# Glycine max LOC100809241 (Aminomethyltransferase)

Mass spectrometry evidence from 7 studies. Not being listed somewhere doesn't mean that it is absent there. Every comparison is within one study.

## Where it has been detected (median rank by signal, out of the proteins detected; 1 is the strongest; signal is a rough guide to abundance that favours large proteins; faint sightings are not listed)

- leaf: no. 82 of 1800 (4 studies, 53 to 380)
- leaf (Glycine max with Tetranychus urticae): no. 140 of 840 (1 study)
- radicle: no. 990 of 3100 (1 study)
- tofu: no. 900 of 1300 (1 study)
- root: no. 3800 of 5500 (1 study)

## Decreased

- roots including hypocotyl of 4-day-old soybean seedlings, cultivar Enrei | flooding (2 days) vs non-flooded, in wild type | 1.6-fold (n=3)